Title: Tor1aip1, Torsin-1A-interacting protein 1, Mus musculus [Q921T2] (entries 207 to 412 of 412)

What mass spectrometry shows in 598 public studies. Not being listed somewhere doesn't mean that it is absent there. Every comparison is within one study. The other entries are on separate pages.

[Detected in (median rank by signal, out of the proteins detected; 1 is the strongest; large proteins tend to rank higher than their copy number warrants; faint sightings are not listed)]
* pre-B cells | no. 1700 of 3000 (2 studies, 1600 to 1700)
* cortical astrocytes | no. 2500 of 6500 (1 study)
* kidney | no. 2300 of 5500 (22 studies, middle half 1700 to 2500)
* cardiac outflow tract | no. 2400 of 6200 (1 study)
* right atrium | no. 2300 of 5500 (2 studies, 1300 to 3300)
* embryo head | no. 2700 of 7400 (1 study)
* spinal cord | no. 2300 of 5300 (2 studies, 2000 to 2500)
* heart infarct border zone | no. 1700 of 2900 (1 study)
* reprogrammed hepatocytes | no. 2000 of 3800 (1 study)
* large intestine | no. 2700 of 7300 (1 study)
* spinal cord stem cell cultures | no. 2200 of 4900 (1 study)
* ileum | no. 2500 of 6100 (1 study)
* intestinal crypts | no. 2000 of 3800 (2 studies)
* MII oocytes | no. 2300 of 5200 (2 studies, 1800 to 2900)
* lung adenocarcinoma cells | no. 2400 of 5500 (1 study)
* dentate gyrus granule cell layer | no. 2000 of 3700 (1 study)
* proximal colon | no. 2500 of 5900 (1 study)
* cortical GFP-negative cells | no. 2100 of 3900 (2 studies, 1600 to 2500)
* Y1 cells | no. 1900 of 3400 (1 study)
* mammary xenograft tumor (Homo sapiens with Mus musculus) | no. 3000 of 8100 (1 study)
* distal colon | no. 2600 of 6000 (1 study)
* colon | no. 2100 of 3900 (9 studies, middle half 1800 to 2200)
* anterior presomitic mesoderm | no. 2900 of 7500 (1 study)
* sperm | no. 2200 of 4200 (3 studies, 1100 to 3300)
* pluripotent stem cells | no. 2800 of 7000 (1 study)
* cancer-associated fibroblasts | no. 2500 of 5500 (1 study)
* forepaw | no. 2000 of 3500 (1 study)
* preCFU-E bone marrow progenitors | no. 2300 of 4400 (1 study)
* cortical neurons | no. 2600 of 6000 (5 studies, 2400 to 4300)
* head | no. 2600 of 5800 (1 study)
* MIN6 cells | no. 2600 of 5600 (2 studies, 1900 to 3300)
* pancreatic ductal adenocarcinoma xenograft (Homo sapiens with Mus musculus) | no. 1800 of 2800 (1 study)
* dentate gyrus | no. 2400 of 4700 (1 study)
* small intestine | no. 2800 of 6000 (2 studies, 2600 to 3000)
* small cell lung cancer cells | no. 2700 of 5700 (1 study)
* induced regulatory T cells | no. 2200 of 3800 (1 study)
* somites | no. 3100 of 7500 (1 study)
* prostate | no. 2000 of 3100 (2 studies)
* neural stem cells | no. 2300 of 4000 (3 studies, 1500 to 2700)
* lens | no. 2100 of 3200 (1 study)
* posterior presomitic mesoderm | no. 3200 of 7400 (1 study)
* thalamus | no. 3500 of 8800 (1 study)
* late 2-cell embryo | no. 2700 of 5200 (2 studies, 2700 to 2800)
* olfactory bulb | no. 2300 of 3600 (1 study)
* spermatocytes | no. 3200 of 7000 (1 study)
* hippocampal neurons | no. 3200 of 7300 (2 studies, 2600 to 3800)
* cerebral cortex | no. 3100 of 6500 (6 studies, 1300 to 4900)
* hypothalamus | no. 3200 of 7100 (2 studies, 3000 to 3500)
* NSC-34 cells | no. 3100 of 6300 (1 study)
* late 1-cell embryo | no. 2800 of 5200 (2 studies, 2600 to 3000)
* retinal progenitor cells | no. 2700 of 4700 (1 study)
* morula | no. 2600 of 4300 (2 studies, 1700 to 3400)
* pancreatic cancer organoids | no. 2800 of 5100 (1 study)
* cortico-hippocampal neurons | no. 2500 of 3800 (1 study)
* hippocampus | no. 3300 of 6700 (11 studies, middle half 3000 to 3700)
* brain | no. 3200 of 6100 (23 studies, middle half 2800 to 3500)
* embryo | no. 3100 of 5700 (1 study)
* striatum | no. 3900 of 8300 (2 studies, 3800 to 3900)
* blastocyst | no. 2800 of 4400 (3 studies, 2600 to 3000)
* inhibitory forebrain neurons | no. 2600 of 3800 (1 study)
* prefrontal cortex | no. 3200 of 5600 (2 studies, 2500 to 3900)
* Paneth cells (Mus musculus with Salmonella enterica) | no. 2900 of 4600 (1 study)
* Paneth cells | no. 3000 of 4600 (1 study)
* cerebellum | no. 3400 of 6000 (5 studies, 1900 to 4700)
* cecum | no. 2900 of 4200 (1 study)
* neocortex | no. 3300 of 5100 (1 study)
* embryonic stem cells | no. 3700 of 6400 (11 studies, middle half 3300 to 4000)
* cortical neurons (Mus musculus with West Nile virus) | no. 3300 of 4800 (1 study)
* kidney tubules | no. 3500 of 5600 (1 study)
* gastruloids | no. 3500 of 5500 (1 study)
* cortex | no. 4300 of 6700 (1 study)

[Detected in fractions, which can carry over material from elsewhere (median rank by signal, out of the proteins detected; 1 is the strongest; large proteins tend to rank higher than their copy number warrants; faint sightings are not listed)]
* bone marrow, membranes | no. 160 of 8500 (1 study)
* liver, pericentric heterochromatin | no. 140 of 2100 (1 study)
* C2C12 cells, nucleus | no. 350 of 5800 (1 study)
* small intestinal epithelial cells, membranes | no. 480 of 6400 (1 study)
* mesothelial cells, membranes | no. 540 of 6000 (1 study)
* liver, nucleus | no. 410 of 2800 (1 study)
* liver, nuclear extract | no. 750 of 6500 (1 study)
* forebrain excitatory neurons, nucleus | no. 450 of 2100 (1 study)
* hepatic stellate cells, membranes | no. 620 of 3900 (1 study)
* RAW264.7 cells, phagosomes | no. 600 of 2800 (1 study)
* primary hepatocytes, insoluble fraction | no. 560 of 2200 (1 study)
* tail tendon, soluble fraction | no. 610 of 2600 (1 study)
* induced regulatory T cells, cell surface | no. 630 of 2400 (1 study)
* brain, pericentric heterochromatin | no. 700 of 2800 (1 study)
* C2C12 cells, cytoplasm | no. 1100 of 6900 (1 study)
* brain microvessels, microvascular fragments | no. 1300 of 9100 (1 study)
* lung, nuclear extract | no. 1200 of 7400 (1 study)
* kidney, nuclear extract | no. 1200 of 7200 (1 study)
* J774 macrophages, light membranes | no. 780 of 3100 (1 study)
* lung, extracellular vesicles | no. 760 of 2600 (1 study)
* iKras PDAC cells, OOPS organic phase | no. 780 of 2600 (1 study)
* heart, membranes | no. 1200 of 4900 (1 study)
* gastrocnemius muscle, soluble fraction | no. 1200 of 4300 (1 study)
* pluripotent stem cells, chromatin | no. 1600 of 5600 (1 study)

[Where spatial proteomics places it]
* nucleus | liver, RAW264.7 cells

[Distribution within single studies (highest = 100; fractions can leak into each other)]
* left atrium 100, right atrium 91, right ventricle 52, left ventricle 42
* liver 100, kidney 68, brain 37
* lung 100, spleen 48, thymus 33, kidney 11
* liver pericentric heterochromatin 100, liver nucleus 27, brain pericentric heterochromatin 9, brain nucleus 1
* microglia 100, cultured microglia 53, BV-2 cells 10
* liver 100, kidney 89, brain 53
* lung 100, skeletal muscle 80, subcutaneous white adipose tissue 74, gonadal adipose tissue 70, down to brain 28
* dorsal spinal cord 100, paw skin 27, dorsal root ganglion 24, sciatic nerve 24
* fractions of neural stem cells: nucleus 100, whole 41, cytosol 5
* fractions of 4T1 cells: motile vesicles 100, blebbisomes 75, 2800 g pellet 74, large extracellular vesicles 26, down to small extracellular vesicles 7

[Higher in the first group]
* trametinib plus nintedanib (3 days) vs untreated [secreted proteins in concentrated culture supernatant of mouse 9091 pancreatic cancer cells]: 1.8x (n=3)
* trametinib plus nintedanib (7 days) vs untreated [secreted proteins in concentrated culture supernatant of mouse 9091 pancreatic cancer cells]: 3.7x (n=3)
* smooth muscle Srf knockout vs Cre-negative control [whole aorta of Srf-floxed mice treated with tamoxifen]: 1.6x (n=6)
* Compound 27 Elovl1 inhibitor (5 days) vs vehicle [cytoplasmic fraction of bone marrow cells from INR leukemic mice co-cultured with bone marrow endothelial cells]: 1.7x (n=3)
* lysolecithin lesion at 7 dpi vs no injection [corpus callosum of mice]: 1.8x (n=4)
* lysolecithin lesion at 14 dpi vs no injection [corpus callosum of mice]: 2.1x (n=5)
* treated vs untreated [distal colon of mice]: 1.5x (n=8)
* CYLD-deficient vs wild-type, day 3 of reprogramming [mouse embryonic fibroblasts and early iPSC colonies during reprogramming with Yamanaka factors]: 2.3x (n=3)
* CYLD-deficient vs wild-type, day 4 of reprogramming [mouse embryonic fibroblasts and early iPSC colonies during reprogramming with Yamanaka factors]: 1.6x (n=3)
* 120 h vs 0 h [mouse embryonic stem cell-derived gastruloids]: 1.7x (n=3)
* 72 h vs 0 h [mouse embryonic stem cell-derived gastruloids]: 1.6x (n=3)
* 96 h vs 0 h [mouse embryonic stem cell-derived gastruloids]: 1.7x (n=3)
* hypoxia (10% O2) 48 h vs normoxia [mouse HL-1 cardiomyocyte cells]: 2.3x (n=3)
* day 4 neutrophils vs day 0 progenitors, control cells [neutrophils differentiated from mouse Hoxb8 cells for 4 days vs mouse Hoxb8 cell-derived progenitors, before differentiation]: 2.4x (n=3)
* unilateral ureteral obstruction vs sham operation [kidney of adult mice]: 4.3x (n=5)
* DEN-induced tumor vs nontumor tissue of DEN-treated mice [mitochondria isolated from liver of adult C3H/HeJ mice]: 1.6x (n=9)
* Apc/Smad4 intestinal cancer cachexia vs wild-type littermates, males [liver of C57BL/6N-background mice]: 1.3x (n=2)
* HPRT1 DsiRNA lipid nanoparticles vs no lipid nanoparticles, wild type [liver of mice]: 4x (n=3)
* hepatocyte Tsc1 knockout with RagA GTP vs wild type [livers of adult female mice after 24 h fasting]: 1.5x (n=4)
* hepatocyte-specific Atg7 knockout vs control [cytoplasmic fraction of livers from 3-month-old C57BL/6 mice]: 2.6x
* hepatocyte Atg7 knockout with p62 S351A vs control [cytoplasmic fraction of livers from 3-month-old C57BL/6 mice]: 2x
* LPS (100 ng/ml, 24 h) vs untrained [macrophages differentiated in culture from mouse Hoxb8 progenitors with M-CSF]: 1.8x (n=4)
* poly(I:C) (10 µg/ml, 24 h) vs untrained [macrophages differentiated in culture from mouse Hoxb8 progenitors with M-CSF]: 2.1x (n=4)
* osmotic stress (sucrose 450 mosm/L, 24 h) vs control medium, both mock transfected [mouse embryonic fibroblast (MEF) cells]: 1.9x (n=5)
* osmotic stress (sucrose 450 mosm/L, 24 h) vs control medium, both Bpgm knockdown [mouse embryonic fibroblast (MEF) cells]: 1.7x (n=5)
* CpG vs mock [MutuDC dendritic cell line from mouse]: 1.5x (n=3)
* IFN-γ and LPS (24 h) vs untreated [mouse RAW264.7 macrophage cell line]: 2x (n=3, technical repeats)
* LPS vs untreated, in ROSA control knockout cells [RAW264.7-Dox-Cas9 mouse macrophage cells with Cas9 induced by doxycycline]: 1.8x (n=3)
* round spermatids vs late diplotene spermatocytes [sorted male germ cells from mouse testis]: 1.7x (n=3)
* 4 weeks vs 1 week of age [spleen of C57BL/6J mice]: 1.9x (n=10)

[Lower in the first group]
* activated vs naive [primary B cells from mouse lymph nodes]: 1.6x (n=3)
* TLR9 ligand added vs none, in wild-type B cells stimulated with anti-IgM and anti-CD40 [splenic CD23+ B cells from mice, purified and stimulated in vitro]: 1.4x (n=4)
* TLR9 ligand added vs none, in Rock1 knockout B cells stimulated with anti-IgM and anti-CD40 [splenic CD23+ B cells from mice, purified and stimulated in vitro]: 1.5x (n=4)
* anti-IgM (40 h) vs naive [B cells purified from lymph nodes of adult C57BL/6 mice]: 1.6x (n=3)
* anti-IgM + anti-CD40 (40 h) vs naive [B cells purified from lymph nodes of adult C57BL/6 mice]: 2.2x (n=3)
* anti-IgM + anti-CD40 + IL-4 (40 h) vs naive [B cells purified from lymph nodes of adult C57BL/6 mice]: 2.1x (n=3)
* anti-IgM + IL-4 (40 h) vs naive [B cells purified from lymph nodes of adult C57BL/6 mice]: 2.3x (n=3)
* CD3/CD28 stimulation for 48 h vs not stimulated, Foxk1 knockout [CD8+ T cells from wild-type mice]: 2x (n=4)
* day 3 vs day 0 of reprogramming, wild-type [mouse embryonic fibroblasts and early iPSC colonies during reprogramming with Yamanaka factors]: 2x (n=3)
* day 3 vs day 0 of reprogramming, CYLD-deficient [mouse embryonic fibroblasts and early iPSC colonies during reprogramming with Yamanaka factors]: 1.7x (n=3)
* 48 h of epiblast-like cell induction vs untreated [mouse embryonic stem cells (E14TG2a) differentiated towards epiblast-like cells]: 1.6x (n=4)
* differentiated enterocyte-like state (Wnt inhibition with IWP-2) vs crypt-like state (Wnt stimulation with CHIR99021) [mini-gut organoids grown from mouse Lgr5+ intestinal stem cells in Matrigel]: 1.7x (n=3)
* differentiated (Wnt inhibition, IWP-2) vs crypt-like (Wnt stimulation, CHIR99021) [mini-gut organoids grown in Matrigel from mouse Lgr5+ intestinal stem cells]: 1.8x (n=3)
* Ndufs4 knockout vs non-targeting control [allograft tumors of mouse melanoma cells grown in C57BL/6 mice]: 1.3x (n=4)
* 24 h activation with anti-CD3/CD28 vs resting, young mice [naive CD4+ T cells purified from spleens of mice]: 1.6x (n=3)
* postnatal day 15 vs day 10 [oocytes isolated from mouse ovaries]: 3.4x (n=6)
* beta-cell Vps41 knockout vs floxed control [pancreatic islets of female mice]: 1.6x (n=3)
* 24 h 2D culture of primary hepatocytes vs whole liver [primary hepatocytes isolated from liver of adult male C57BL/6NTac mice and 2D-cultured vs liver of adult male C57BL/6NTac mice]: 1.5x (n=8)
* Mov10l1 conditional knockout vs littermate control [testes of adult mice]: 1.6x (n=5)

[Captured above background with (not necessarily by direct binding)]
* FZD4-BioID pull-down vs GFP-BioID pull-down [streptavidin pull-downs of V5-FZD4-BioID from mouse bEnd.3 brain endothelial cells vs streptavidin pull-downs of GFP-BioID from mouse bEnd.3 brain endothelial cells]: 3.7x (n=2)
* CD5-OST pull-down vs wild-type control pull-down, anti-CD3 and anti-CD4 stimulation for 30 s [Strep-Tactin pull-downs from short-term expanded primary CD4+ T cells of mice]: quantified only in CD5 30 s (n=3)
* EdU pulse vs DMSO control, harvested immediately [streptavidin pull-downs of EdU-labelled DNA-bound proteins from murine polyomavirus-infected C57 mouse embryonic fibroblasts]: 3.7x (n=5)
* EdU pulse-chase (2 h) vs DMSO control with 2 h chase [streptavidin pull-downs of EdU-labelled DNA-bound proteins from murine polyomavirus-infected C57 mouse embryonic fibroblasts]: 13x (n=5)
* TurboID pull-down vs general negative control [TurboID streptavidin pull-downs from mouse embryonic fibroblast cells]: 3.9x (n=5)

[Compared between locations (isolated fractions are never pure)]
* MoVes vs small EVs [extracellular vesicles from mouse 4T1 breast cancer cells]: 16x higher (n=3)
* MoVes vs large EVs [extracellular vesicles from mouse 4T1 breast cancer cells]: 3.3x higher (n=3)
* pericentric heterochromatin vs whole nuclei, brain [Mus musculus brain]: 25x higher (n=3)
* brain capillary fraction vs whole brain lysate [Mus musculus]: 4.4x higher (n=4)
* isolated brain endothelial cells vs full brain tissue [Mus musculus]: 6.2x higher (n=4)
* FnBPA5-positive vs FnBPA5-negative regions [Salmonella-infected cecal mucosa of adult C57BL/6 mice, laser-capture microdissected, day 3 after infection]: 3.6x higher (n=4)
* GFP-positive interneurons vs GFP-negative cells, both from sham mice [Mus musculus]: 2.3x lower (n=6)
* GFP-positive interneurons vs GFP-negative cells, both sham [Mus musculus]: 2.7x lower (n=6)
* dorsal spinal cord vs dorsal root ganglia [Mus musculus]: 4.2x higher (n=6)
* BFP-positive vs reporter-negative cells [FACS-sorted cells from mouse embryonic stem cell-derived gastruloids]: 1.8x lower (n=3)
* kidney vs brain [Mus musculus]: 1.8x higher (n=2)
* kidney vs brain [Mus musculus]: 1.7x higher (n=2)
* kidney vs liver, ZT4 [Mus musculus nuclear extract]: 1.7x lower (n=3)
* kidney vs liver, ZT10 [Mus musculus nuclear extract]: 1.6x lower (n=3)
* left atrium vs left ventricle [heart tissue of mice]: 2.4x higher (n=3)
* liver vs brain [Mus musculus]: 2.7x higher (n=2)
* liver vs brain [Mus musculus]: 1.9x higher (n=2)
* lung vs kidney [Mus musculus]: 7.7x higher (n=3)
* lung vs liver, ZT7 [Mus musculus nuclear extract]: 2x lower (n=3)
* nucleus vs whole cell input [mouse neural stem cells]: 2.4x higher (n=4)
* nucleus vs cytosol [mouse neural stem cells]: 21x higher (n=4)
* right atrium vs right ventricle [heart tissue of mice]: 1.7x higher (n=3)
* exosomes vs parental cell lysate [Mus musculus T-cell blasts]: 4.9x lower (n=3)
* thymus vs spleen [Mus musculus]: 1.6x lower (n=3)

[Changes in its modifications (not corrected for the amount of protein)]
* S140 phosphorylation (Q921T2): ruxolitinib and EPO vs EPO alone, wild-type JAK2 [mouse Ba/F3 pro-B cells expressing JAK2]: 1.6x higher (n=4)
* S140 phosphorylation (Q921T2): HBSS starvation (1 h) vs fed DMEM, in ULK1-re-expressing cells [ULK1/ULK2 double knockout mouse embryonic fibroblasts]: 1.7x lower (n=5)
* S140 phosphorylation (Q921T2): day 3 vs day 1 after plating, wild-type Erk1 [mouse NIH3T3 cell clones stably expressing human Erk1]: 5.3x lower (n=3)
* S140 phosphorylation (Q921T2): day 3 vs day 1 after plating, Erk1 R84H [mouse NIH3T3 cell clones stably expressing human Erk1]: 2.4x lower (n=3)
* S140 phosphorylation (Q921T2): day 3 vs day 1 after plating, Erk1 R84S [mouse NIH3T3 cell clones stably expressing human Erk1]: 2.2x lower (n=3)
* S151 phosphorylation (Q921T2): chronic insulin vs untreated, both insulin-stimulated [mouse 3T3-L1 adipocytes differentiated in culture]: 1.6x higher (n=4)
* S151 phosphorylation (Q921T2): TNF vs untreated, both insulin-stimulated [mouse 3T3-L1 adipocytes differentiated in culture]: 1.7x higher (n=4)
* S153 phosphorylation (Q921T2): ruxolitinib and EPO vs EPO alone, wild-type JAK2 [mouse Ba/F3 pro-B cells expressing JAK2]: 2.1x higher (n=4)
* S153 phosphorylation (Q921T2): 32 °C vs 37 °C, both in 350 mOsm/l medium [quiescent primary lung fibroblasts from mice, grown to confluence in culture]: 1.7x lower (n=2)
* S154 phosphorylation (Q921T2): ruxolitinib and EPO vs EPO alone, wild-type JAK2 [mouse Ba/F3 pro-B cells expressing JAK2]: 2.1x higher (n=4)
* S201 phosphorylation (Q921T2): insulin (100 nM, 10 min) vs no insulin, in control cells [mouse 3T3-L1 adipocytes differentiated in culture]: 12x higher (n=6)
* S201 phosphorylation (Q921T2): insulin (100 nM, 10 min) vs no insulin, in MPQ-treated cells [mouse 3T3-L1 adipocytes differentiated in culture]: 8.2x higher (n=4)
* S201 phosphorylation (Q921T2): chronic insulin vs untreated, both insulin-stimulated [mouse 3T3-L1 adipocytes differentiated in culture]: 5.9x lower (n=4)
* S253 phosphorylation (Q921T2): pilocarpine-induced status epilepticus vs mock treatment, both 24 h after, diazepam given to both [hippocampus of adult male C57BL/6N mice]: 1.5x higher (n=4)
* S328 phosphorylation (Q921T2): day 3 vs day 1 after plating, wild-type Erk1 [mouse NIH3T3 cell clones stably expressing human Erk1]: 3.1x lower (n=3)
* S328 phosphorylation (Q921T2): day 3 vs day 1 after plating, Erk1 R84H [mouse NIH3T3 cell clones stably expressing human Erk1]: 3.5x lower (n=3)
* S336 phosphorylation (Q921T2): chronic insulin vs untreated, both insulin-stimulated [mouse 3T3-L1 adipocytes differentiated in culture]: 3.1x lower (n=4)
* S60 phosphorylation (Q921T2): HBSS starvation (1 h) vs fed DMEM, in ULK1-re-expressing cells [ULK1/ULK2 double knockout mouse embryonic fibroblasts]: 1.8x lower (n=5)
* S60 phosphorylation (Q921T2): day 3 vs day 1 after plating, wild-type Erk1 [mouse NIH3T3 cell clones stably expressing human Erk1]: 2.5x lower (n=3)
* S79 phosphorylation (Q921T2): HBSS starvation (1 h) vs fed DMEM, in ULK1-re-expressing cells [ULK1/ULK2 double knockout mouse embryonic fibroblasts]: 1.9x lower (n=5)
* S94 phosphorylation (Q921T2): high KCl (56 mM, 5 min) vs low KCl (5.6 mM, 5 min) [cultured hippocampal neurons from mouse embryos (DIV21)]: 1.9x higher (n=4)
* T180 phosphorylation (Q921T2): HBSS starvation (1 h) vs fed DMEM, in ULK1-re-expressing cells [ULK1/ULK2 double knockout mouse embryonic fibroblasts]: 2.3x higher (n=5)